Nlgn1 Neuroligin-1, Rattus norvegicus

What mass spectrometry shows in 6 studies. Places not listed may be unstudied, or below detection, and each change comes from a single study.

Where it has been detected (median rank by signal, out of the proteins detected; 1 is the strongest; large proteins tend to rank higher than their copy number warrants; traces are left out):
  cerebral cortex  no. 1300 of 3900 (1 study)
  hippocampus  no. 3200 of 8000 (3 studies, 3200 to 4200)
  frontal cortex  no. 4500 of 6700 (1 study)
  spinal cord  no. 4800 of 7100 (1 study)